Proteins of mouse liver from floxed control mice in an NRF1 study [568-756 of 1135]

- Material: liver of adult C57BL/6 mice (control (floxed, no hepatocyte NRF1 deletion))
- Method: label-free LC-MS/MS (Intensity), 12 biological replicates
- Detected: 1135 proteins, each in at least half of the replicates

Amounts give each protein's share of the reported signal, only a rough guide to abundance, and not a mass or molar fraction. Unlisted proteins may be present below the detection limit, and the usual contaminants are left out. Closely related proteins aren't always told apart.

{"Symbol": "Cyp2c70", "Share (%)": 0.017, "Found in": "12/12"}
{"Symbol": "Gls2", "Share (%)": 0.017, "Found in": "12/12"}
{"Symbol": "Rpl38", "Share (%)": 0.017, "Found in": "12/12"}
{"Symbol": "Mccc2", "Share (%)": 0.017, "Found in": "12/12"}
{"Symbol": "Ybx1", "Share (%)": 0.016, "Found in": "12/12"}
{"Symbol": "Psma5", "Share (%)": 0.016, "Found in": "12/12"}
{"Symbol": "Ahsg", "Share (%)": 0.016, "Found in": "12/12"}
{"Symbol": "Lmna", "Share (%)": 0.016, "Found in": "12/12"}
{"Symbol": "Psma2", "Share (%)": 0.016, "Found in": "12/12"}
{"Symbol": "Nqo2", "Share (%)": 0.016, "Found in": "11/12"}
{"Symbol": "Cct4", "Share (%)": 0.016, "Found in": "12/12"}
{"Symbol": "Apoa4", "Share (%)": 0.016, "Found in": "12/12"}
{"Symbol": "Gstt2", "Share (%)": 0.016, "Found in": "12/12"}
{"Symbol": "Hnrnpl", "Share (%)": 0.016, "Found in": "12/12"}
{"Symbol": "Ugt3a2", "Share (%)": 0.016, "Found in": "12/12"}
{"Symbol": "Mettl26", "Share (%)": 0.016, "Found in": "10/12"}
{"Symbol": "H2-K1/H2-D1", "Share (%)": 0.016, "Found in": "11/12"}
{"Symbol": "Tcp1", "Share (%)": 0.016, "Found in": "12/12"}
{"Symbol": "Dlat", "Share (%)": 0.015, "Found in": "12/12"}
{"Symbol": "Gnb2/Gnb4", "Share (%)": 0.015, "Found in": "12/12"}
{"Symbol": "H1-4", "Share (%)": 0.015, "Found in": "11/12"}
{"Symbol": "Ndufs2", "Share (%)": 0.015, "Found in": "12/12"}
{"Symbol": "Pbld2", "Share (%)": 0.015, "Found in": "11/12"}
{"Symbol": "Rab1a", "Share (%)": 0.015, "Found in": "12/12"}
{"Symbol": "Stat1", "Share (%)": 0.015, "Found in": "7/12"}
{"Symbol": "Gcsh", "Share (%)": 0.015, "Found in": "12/12"}
{"Symbol": "Slc25a10", "Share (%)": 0.015, "Found in": "12/12"}
{"Symbol": "Atox1", "Share (%)": 0.015, "Found in": "12/12"}
{"Symbol": "Ugt1a6", "Share (%)": 0.015, "Found in": "11/12"}
{"Symbol": "Ndufb9", "Share (%)": 0.015, "Found in": "11/12"}
{"Symbol": "Dbt", "Share (%)": 0.015, "Found in": "12/12"}
{"Symbol": "Cnpy2", "Share (%)": 0.015, "Found in": "11/12"}
{"Symbol": "Dhfr", "Share (%)": 0.015, "Found in": "11/12"}
{"Symbol": "Sqor", "Share (%)": 0.015, "Found in": "12/12"}
{"Symbol": "Shpk", "Share (%)": 0.015, "Found in": "12/12"}
{"Symbol": "Rps26", "Share (%)": 0.015, "Found in": "11/12"}
{"Symbol": "Cndp2", "Share (%)": 0.015, "Found in": "11/12"}
{"Symbol": "Ssr4", "Share (%)": 0.014, "Found in": "12/12"}
{"Symbol": "Pter", "Share (%)": 0.014, "Found in": "12/12"}
{"Symbol": "Atp5mj", "Share (%)": 0.014, "Found in": "12/12"}
{"Symbol": "Idh3a", "Share (%)": 0.014, "Found in": "11/12"}
{"Symbol": "Tubb5", "Share (%)": 0.014, "Found in": "11/12"}
{"Symbol": "Acsl5", "Share (%)": 0.014, "Found in": "12/12"}
{"Symbol": "Rps24", "Share (%)": 0.014, "Found in": "12/12"}
{"Symbol": "St13", "Share (%)": 0.014, "Found in": "12/12"}
{"Symbol": "Rpl6", "Share (%)": 0.014, "Found in": "12/12"}
{"Symbol": "Sec13", "Share (%)": 0.014, "Found in": "11/12"}
{"Symbol": "Cyp2c40", "Share (%)": 0.014, "Found in": "9/12"}
{"Symbol": "Ech1", "Share (%)": 0.014, "Found in": "9/12"}
{"Symbol": "Gk", "Share (%)": 0.014, "Found in": "12/12"}
{"Symbol": "Coasy", "Share (%)": 0.014, "Found in": "12/12"}
{"Symbol": "Mtch2", "Share (%)": 0.014, "Found in": "12/12"}
{"Symbol": "Sfxn1", "Share (%)": 0.014, "Found in": "11/12"}
{"Symbol": "Tpp1", "Share (%)": 0.014, "Found in": "10/12"}
{"Symbol": "Copa", "Share (%)": 0.013, "Found in": "12/12"}
{"Symbol": "Rpl24", "Share (%)": 0.013, "Found in": "12/12"}
{"Symbol": "Srsf2", "Share (%)": 0.013, "Found in": "12/12"}
{"Symbol": "Gpt2", "Share (%)": 0.013, "Found in": "12/12"}
{"Symbol": "Hsd3b5", "Share (%)": 0.013, "Found in": "6/12"}
{"Symbol": "Cox5b", "Share (%)": 0.013, "Found in": "11/12"}
{"Symbol": "Rpl23", "Share (%)": 0.013, "Found in": "10/12"}
{"Symbol": "Gclm", "Share (%)": 0.013, "Found in": "12/12"}
{"Symbol": "Hebp1", "Share (%)": 0.013, "Found in": "12/12"}
{"Symbol": "Ufm1", "Share (%)": 0.013, "Found in": "12/12"}
{"Symbol": "Cap1", "Share (%)": 0.013, "Found in": "12/12"}
{"Symbol": "Fech", "Share (%)": 0.013, "Found in": "12/12"}
{"Symbol": "Cox7c", "Share (%)": 0.013, "Found in": "9/12"}
{"Symbol": "Fn1", "Share (%)": 0.013, "Found in": "12/12"}
{"Symbol": "Rpl9", "Share (%)": 0.012, "Found in": "12/12"}
{"Symbol": "Rpl26", "Share (%)": 0.012, "Found in": "11/12"}
{"Symbol": "Rps25", "Share (%)": 0.012, "Found in": "12/12"}
{"Symbol": "Xdh", "Share (%)": 0.012, "Found in": "12/12"}
{"Symbol": "Psmc3", "Share (%)": 0.012, "Found in": "12/12"}
{"Symbol": "Pon3", "Share (%)": 0.012, "Found in": "12/12"}
{"Symbol": "Ndufa12", "Share (%)": 0.012, "Found in": "12/12"}
{"Symbol": "Glrx5", "Share (%)": 0.012, "Found in": "10/12"}
{"Symbol": "Atp5mk", "Share (%)": 0.012, "Found in": "11/12"}
{"Symbol": "Nadk2", "Share (%)": 0.012, "Found in": "12/12"}
{"Symbol": "Hnrnpf", "Share (%)": 0.012, "Found in": "11/12"}
{"Symbol": "Rpl10a", "Share (%)": 0.012, "Found in": "12/12"}
{"Symbol": "Anp32a/Anp32c", "Share (%)": 0.012, "Found in": "11/12"}
{"Symbol": "Gcat", "Share (%)": 0.012, "Found in": "12/12"}
{"Symbol": "Sult2a1/Sult2a2", "Share (%)": 0.012, "Found in": "11/12"}
{"Symbol": "Ddx5", "Share (%)": 0.012, "Found in": "10/12"}
{"Symbol": "Serbp1", "Share (%)": 0.012, "Found in": "11/12"}
{"Symbol": "Ca2", "Share (%)": 0.012, "Found in": "12/12"}
{"Symbol": "Psma3", "Share (%)": 0.012, "Found in": "11/12"}
{"Symbol": "Atic", "Share (%)": 0.012, "Found in": "12/12"}
{"Symbol": "Naca", "Share (%)": 0.012, "Found in": "12/12"}
{"Symbol": "Actr2", "Share (%)": 0.012, "Found in": "10/12"}
{"Symbol": "Rab6a/Rab6b", "Share (%)": 0.011, "Found in": "11/12"}
{"Symbol": "Psmb4", "Share (%)": 0.011, "Found in": "12/12"}
{"Symbol": "Abcb11", "Share (%)": 0.011, "Found in": "12/12"}
{"Symbol": "Erp44", "Share (%)": 0.011, "Found in": "11/12"}
{"Symbol": "Eif3a", "Share (%)": 0.011, "Found in": "12/12"}
{"Symbol": "Hsd17b8", "Share (%)": 0.011, "Found in": "12/12"}
{"Symbol": "Hacd3", "Share (%)": 0.011, "Found in": "11/12"}
{"Symbol": "Ptms", "Share (%)": 0.011, "Found in": "9/12"}
{"Symbol": "Ywhah", "Share (%)": 0.011, "Found in": "11/12"}
{"Symbol": "Rpl32", "Share (%)": 0.011, "Found in": "12/12"}
{"Symbol": "Crip2", "Share (%)": 0.011, "Found in": "12/12"}
{"Symbol": "Sec23a", "Share (%)": 0.011, "Found in": "12/12"}
{"Symbol": "Naprt", "Share (%)": 0.011, "Found in": "12/12"}
{"Symbol": "Papss2", "Share (%)": 0.011, "Found in": "10/12"}
{"Symbol": "Ywhab", "Share (%)": 0.011, "Found in": "12/12"}
{"Symbol": "Macroh2a1", "Share (%)": 0.011, "Found in": "12/12"}
{"Symbol": "Echdc3", "Share (%)": 0.011, "Found in": "12/12"}
{"Symbol": "Ap2a2", "Share (%)": 0.011, "Found in": "12/12"}
{"Symbol": "Ndufa10", "Share (%)": 0.011, "Found in": "12/12"}
{"Symbol": "Ndufa9", "Share (%)": 0.011, "Found in": "11/12"}
{"Symbol": "Acaca", "Share (%)": 0.011, "Found in": "12/12"}
{"Symbol": "Rpl18a", "Share (%)": 0.011, "Found in": "12/12"}
{"Symbol": "Rps21", "Share (%)": 0.011, "Found in": "12/12"}
{"Symbol": "Tagln2", "Share (%)": 0.011, "Found in": "12/12"}
{"Symbol": "Vars1", "Share (%)": 0.011, "Found in": "12/12"}
{"Symbol": "Rpl35a", "Share (%)": 0.011, "Found in": "12/12"}
{"Symbol": "Arpc3", "Share (%)": 0.011, "Found in": "12/12"}
{"Symbol": "Dnpep", "Share (%)": 0.011, "Found in": "10/12"}
{"Symbol": "B2m", "Share (%)": 0.011, "Found in": "11/12"}
{"Symbol": "Vcl", "Share (%)": 0.01, "Found in": "9/12"}
{"Symbol": "Lypla1", "Share (%)": 0.01, "Found in": "11/12"}
{"Symbol": "Fmo3", "Share (%)": 0.01, "Found in": "7/12"}
{"Symbol": "Set", "Share (%)": 0.01, "Found in": "11/12"}
{"Symbol": "Rps12", "Share (%)": 0.01, "Found in": "11/12"}
{"Symbol": "Canx", "Share (%)": 0.01, "Found in": "12/12"}
{"Symbol": "Ndufa13", "Share (%)": 0.01, "Found in": "12/12"}
{"Symbol": "Slco1b2", "Share (%)": 0.01, "Found in": "12/12"}
{"Symbol": "Pdha1", "Share (%)": 0.01, "Found in": "10/12"}
{"Symbol": "Hnrnpab", "Share (%)": 0.01, "Found in": "12/12"}
{"Symbol": "Cstb", "Share (%)": 0.01, "Found in": "10/12"}
{"Symbol": "Mpc2", "Share (%)": 0.0099, "Found in": "12/12"}
{"Symbol": "Rab1b", "Share (%)": 0.0099, "Found in": "11/12"}
{"Symbol": "Ptgr3", "Share (%)": 0.0099, "Found in": "12/12"}
{"Symbol": "Ptbp1", "Share (%)": 0.0098, "Found in": "12/12"}
{"Symbol": "Hsph1", "Share (%)": 0.0098, "Found in": "11/12"}
{"Symbol": "Ide", "Share (%)": 0.0098, "Found in": "12/12"}
{"Symbol": "Sfpq", "Share (%)": 0.0098, "Found in": "11/12"}
{"Symbol": "Rps11", "Share (%)": 0.0098, "Found in": "9/12"}
{"Symbol": "Nit1", "Share (%)": 0.0097, "Found in": "12/12"}
{"Symbol": "Tdo2", "Share (%)": 0.0096, "Found in": "10/12"}
{"Symbol": "Ddc", "Share (%)": 0.0094, "Found in": "12/12"}
{"Symbol": "Cbr4", "Share (%)": 0.0094, "Found in": "12/12"}
{"Symbol": "Ppa2", "Share (%)": 0.0094, "Found in": "11/12"}
{"Symbol": "Psmc6", "Share (%)": 0.0094, "Found in": "11/12"}
{"Symbol": "Nup93", "Share (%)": 0.0094, "Found in": "12/12"}
{"Symbol": "Plpbp", "Share (%)": 0.0093, "Found in": "12/12"}
{"Symbol": "Nme1", "Share (%)": 0.0093, "Found in": "12/12"}
{"Symbol": "Lman1", "Share (%)": 0.0092, "Found in": "11/12"}
{"Symbol": "Plin2", "Share (%)": 0.0092, "Found in": "11/12"}
{"Symbol": "Cand1", "Share (%)": 0.0092, "Found in": "12/12"}
{"Symbol": "Vps35", "Share (%)": 0.0091, "Found in": "11/12"}
{"Symbol": "Mbl2", "Share (%)": 0.0091, "Found in": "12/12"}
{"Symbol": "Ddx3y/D1Pas1/Ddx3x", "Share (%)": 0.0091, "Found in": "12/12"}
{"Symbol": "Rpl28", "Share (%)": 0.0091, "Found in": "11/12"}
{"Symbol": "Eif2s3x", "Share (%)": 0.009, "Found in": "11/12"}
{"Symbol": "Acot4/Acot6", "Share (%)": 0.0089, "Found in": "10/12"}
{"Symbol": "Ube2v2/Ube2v1", "Share (%)": 0.0088, "Found in": "12/12"}
{"Symbol": "Rab11b/Rab11a", "Share (%)": 0.0088, "Found in": "10/12"}
{"Symbol": "Pkm", "Share (%)": 0.0087, "Found in": "10/12"}
{"Symbol": "Adhfe1", "Share (%)": 0.0086, "Found in": "11/12"}
{"Symbol": "Fkbp2", "Share (%)": 0.0085, "Found in": "11/12"}
{"Symbol": "Eif2s1", "Share (%)": 0.0085, "Found in": "12/12"}
{"Symbol": "Slc25a22", "Share (%)": 0.0085, "Found in": "12/12"}
{"Symbol": "Rab18", "Share (%)": 0.0085, "Found in": "12/12"}
{"Symbol": "Ndufv1", "Share (%)": 0.0084, "Found in": "11/12"}
{"Symbol": "Dpp3", "Share (%)": 0.0084, "Found in": "11/12"}
{"Symbol": "Ywhaq", "Share (%)": 0.0084, "Found in": "12/12"}
{"Symbol": "Txnl1", "Share (%)": 0.0083, "Found in": "12/12"}
{"Symbol": "Wdr1", "Share (%)": 0.0082, "Found in": "11/12"}
{"Symbol": "Serpina1c", "Share (%)": 0.0082, "Found in": "9/12"}
{"Symbol": "Nat8f2", "Share (%)": 0.0082, "Found in": "11/12"}
{"Symbol": "Ap2b1", "Share (%)": 0.0081, "Found in": "11/12"}
{"Symbol": "Fdx1", "Share (%)": 0.0081, "Found in": "11/12"}
{"Symbol": "Ndufab1", "Share (%)": 0.0081, "Found in": "9/12"}
{"Symbol": "Atp1b1", "Share (%)": 0.008, "Found in": "9/12"}
{"Symbol": "Fabp5", "Share (%)": 0.008, "Found in": "9/12"}
{"Symbol": "Cct7", "Share (%)": 0.008, "Found in": "12/12"}
{"Symbol": "Ndufb8", "Share (%)": 0.0079, "Found in": "10/12"}
{"Symbol": "Mecr", "Share (%)": 0.0079, "Found in": "10/12"}
{"Symbol": "Sec31a", "Share (%)": 0.0079, "Found in": "11/12"}
{"Symbol": "Akr1b1", "Share (%)": 0.0079, "Found in": "12/12"}
{"Symbol": "Katnal2/Afg2a", "Share (%)": 0.0079, "Found in": "12/12"}
{"Symbol": "Hnrnpm", "Share (%)": 0.0079, "Found in": "11/12"}
{"Symbol": "Thnsl2", "Share (%)": 0.0078, "Found in": "11/12"}
{"Symbol": "Endog", "Share (%)": 0.0078, "Found in": "12/12"}
{"Symbol": "Glyctk", "Share (%)": 0.0078, "Found in": "10/12"}
{"Symbol": "Ptges3", "Share (%)": 0.0077, "Found in": "12/12"}
{"Symbol": "Psmc2", "Share (%)": 0.0077, "Found in": "12/12"}
{"Symbol": "Ndufb10", "Share (%)": 0.0077, "Found in": "12/12"}